CCT3 (T-complex protein 1 subunit gamma) in Macaca fascicularis [Q4R963]

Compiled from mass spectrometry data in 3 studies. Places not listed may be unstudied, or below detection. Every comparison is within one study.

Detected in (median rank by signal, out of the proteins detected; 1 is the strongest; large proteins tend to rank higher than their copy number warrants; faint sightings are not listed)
sperm; #50 of 1500 (1 study)
spinal cord; #240 of 5200 (1 study)
cerebral cortex; #270 of 5300 (1 study)

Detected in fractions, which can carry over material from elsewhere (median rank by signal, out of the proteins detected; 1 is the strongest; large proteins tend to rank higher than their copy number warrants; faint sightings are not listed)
cerebral cortex, synaptosomes; #490 of 7900 (1 study)